# Vcp – Transitional endoplasmic reticulum ATPase, Rattus norvegicus

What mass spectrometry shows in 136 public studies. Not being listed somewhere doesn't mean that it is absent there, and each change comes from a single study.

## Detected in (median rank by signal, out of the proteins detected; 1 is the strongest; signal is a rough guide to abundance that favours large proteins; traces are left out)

  heart primordium  #31 of 7200 (1 study)
  primitive heart tube  #34 of 7100 (1 study)
  thymus  #27 of 3800 (1 study)
  INS-1 cells  #32 of 5000 (1 study)
  INS-1 832/13 cells  #28 of 3200 (1 study)
  INS-1E cells  #45 of 6300 (2 studies, 27 to 63)
  RCS cells  #33 of 3400 (1 study)
  prostate  #39 of 3900 (1 study)
  visual cortex  #30 of 1900 (1 study)
  cortical neurons  #40 of 3300 (2 studies, 39 to 41)
  cardiac fibroblasts  #39 of 2800 (1 study)
  NR8383 macrophages  #28 of 1300 (1 study)
  cardiomyocyte-neuron co-culture  #39 of 2500 (1 study)
  neurointermediate lobe of pituitary  #76 of 7400 (2 studies, 56 to 96)
  ovary  #44 of 2400 (1 study)
  astrocytes  #46 of 2200 (2 studies, 39 to 53)
  ependymal cells  #37 of 1100 (1 study)
  cardiomyocytes  #67 of 3500 (4 studies, 36 to 200)
  right atrium  #97 of 5700 (1 study)
  oligodendrocyte precursor cells  #75 of 3400 (1 study)
  PC12 cells  #81 of 3600 (3 studies, 68 to 160)
  left atrium  #100 of 5600 (1 study)
  testis  #81 of 3000 (4 studies, 67 to 110)
  left ventricle  #110 of 5400 (1 study)
  medial amygdala  #100 of 4500 (1 study)
  NR8383 cells  #94 of 3700 (2 studies, 34 to 160)
  C6 cells  #52 of 1100 (2 studies, 42 to 62)
  lateral septum  #110 of 3800 (1 study)
  hippocampus  #120 of 4000 (11 studies, middle half 100 to 200)
  cochlea  #85 of 2000 (1 study)
  cerebrospinal fluid  #64 of 990 (1 study)
  neocortex  #120 of 3300 (1 study)
  cerebellar white matter  #160 of 4900 (1 study)
  cerebellum molecular layer  #170 of 5100 (1 study)
  trigeminal ganglion  #160 of 4800 (1 study)
  heart ventricle  #110 of 2100 (1 study)
  spinal dorsal horn  #100 of 1700 (1 study)
  liver microtissues  #76 of 880 (1 study)
  nucleus accumbens  #200 of 5900 (2 studies, 190 to 220)
  cultured neuronal cells  #210 of 6300 (1 study)
  submandibular gland  #190 of 4700 (1 study)
  bone marrow mesenchymal stromal cells  #240 of 7300 (1 study)
  liver  #160 of 3000 (14 studies, middle half 120 to 190)
  right ventricle  #160 of 3200 (2 studies, 120 to 200)
  frontal cortex  #220 of 5800 (2 studies, 120 to 320)
  brain  #170 of 3200 (9 studies, middle half 110 to 290)
  spleen  #160 of 2600 (1 study)
  medial prefrontal cortex  #210 of 4500 (1 study)
  colon  #140 of 1800 (1 study)
  lung  #240 of 5100 (3 studies, 180 to 240)
  heart left ventricle  #190 of 3300 (5 studies, 140 to 260)
  Sertoli cells  #230 of 4400 (1 study)
  biotube graft  #150 of 1600 (1 study)
  kidney  #240 of 4000 (6 studies, 170 to 420)
  bronchoalveolar lavage fluid  #85 of 470 (1 study)
  primary hepatocytes  #180 of 2200 (1 study)
  spermatids  #270 of 4200 (1 study)
  spinal cord  #320 of 5500 (4 studies, 250 to 620)
  atrial cardiomyocytes  #280 of 4400 (1 study)
  plantaris muscle  #150 of 1100 (1 study)
  gastrocnemius muscle  #88 of 400 (1 study)
  heart  #220 of 2100 (14 studies, middle half 180 to 280)
  skin  #130 of 780 (1 study)
  skeletal muscle  #250 of 2600 (2 studies, 240 to 260)
  retina  #110 of 520 (2 studies, 84 to 140)
  cerebral cortex  #310 of 3900 (1 study)
  muscle  #200 of 1400 (1 study)
  spermatocytes  #370 of 4300 (1 study)
  glomerulus  #520 of 6200 (1 study)
  kidney tubules  #610 of 5900 (1 study)
  periodontal ligament  #130 of 190 (1 study)
  blood  #380 of 1400 (1 study)
  tibialis anterior muscle  #290 of 640 (1 study)
  urine  #560 of 1900 (1 study)

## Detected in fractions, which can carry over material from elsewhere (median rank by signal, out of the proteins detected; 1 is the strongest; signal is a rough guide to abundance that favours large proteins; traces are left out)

  liver, microsomes  #17 of 5400 (1 study)
  INS-1E cells, nucleus  #43 of 9300 (1 study)
  INS-1E cells, cytoplasm  #60 of 6800 (1 study)
  prefrontal cortex, non-synaptic mitochondria  #23 of 960 (1 study)
  cultured neurons, membranes  #39 of 2300 (1 study)
  prefrontal cortex, synaptosol  #24 of 850 (1 study)
  L6 myoblasts, membranes  #68 of 6200 (1 study)
  prefrontal cortex, cytosol  #44 of 1200 (2 studies, 43 to 44)
  cardiomyocytes, membranes and myofilaments  #49 of 1500 (1 study)
  right ventricle, mitochondria  #72 of 2500 (1 study)
  NCI-H358 cells in decellularized lung scaffold, extracellular matrix extract (Homo sapiens with Rattus norvegicus)  #93 of 3000 (1 study)
  hippocampus, synaptoneurosomes  #110 of 3800 (1 study)
  cultured neuronal cells, culture medium  #96 of 2900 (1 study)
  PC12 cells, culture medium  #78 of 1600 (2 studies, 75 to 81)
  neonatal ventricular myocytes, culture medium  #53 of 620 (1 study)
  frontal cortex, synaptosomes  #180 of 6700 (1 study)
  NR8383 cells, culture medium  #48 of 450 (1 study)
  heart, mitochondria  #65 of 790 (1 study)
  prefrontal cortex, synaptosomes  #100 of 1800 (1 study)
  NR8383 macrophages, culture medium  #58 of 540 (1 study)
  C6 cells, culture medium  #66 of 630 (1 study)
  INS-1E cells, membranes  #320 of 9300 (1 study)
  hippocampus, synaptosomes  #160 of 2100 (1 study)
  striatum, membranes  #190 of 2400 (1 study)
  juxtamedullary renal cortex, depleted of abundant proteins  #150 of 1500 (1 study)
  outer renal cortex, depleted of abundant proteins  #150 of 1500 (1 study)
  primary hepatocytes, culture medium  #170 of 720 (1 study)
  spermatids, manchette  #260 of 1700 (1 study)
  brain, synaptic vesicles  #370 of 3200 (1 study)

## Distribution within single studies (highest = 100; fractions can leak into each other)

  fractions of INS-1E cells: nucleus 100, cytoplasm 74, whole 38, membranes 12

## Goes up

  ATG5 knockout vs wild type — rat PC12 cells (total cell lysate) — 1.8× (n=3)

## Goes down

  morphine (10 mg/kg daily, 10 days) vs saline control — liver microsomal fraction of adult male Wistar rats — 1.9× (n=3)

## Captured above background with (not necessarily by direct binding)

  biotinylated (+H2O2) vs non-activated (-H2O2) Cavβ2b-APEX2 pull-down — streptavidin pull-downs from adult rat cardiomyocytes expressing Cavβ2b-V5-APEX2, treated with biotin-phenol — quantified only in with H2O2 (n=3)
  PDE3A1-mCherry pull-down vs mCherry alone — RFP-Trap pull-downs from neonatal rat ventricular myocytes — 2.2× (n=3)

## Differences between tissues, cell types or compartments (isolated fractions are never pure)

  synaptic vesicle fraction vs synaptosome fraction — Rattus norvegicus brain — 9.4× lower (n=3)
  membrane fraction vs total lysate — Rattus norvegicus INS-1E cells — 3.9× lower (n=3)
  nucleus vs total lysate — Rattus norvegicus INS-1E cells — 2.4× higher (n=3)
  testis vs kidney — Rattus norvegicus — 1.6× higher (n=4)

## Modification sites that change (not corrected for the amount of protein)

  S3 phosphorylation (P46462): hyperosmotic stress vs untreated — differentiated rat L6 myotubes — 4× higher (n=3)
  S7 phosphorylation (P46462): hyperosmotic stress vs untreated — differentiated rat L6 myotubes — 4.7× higher (n=3)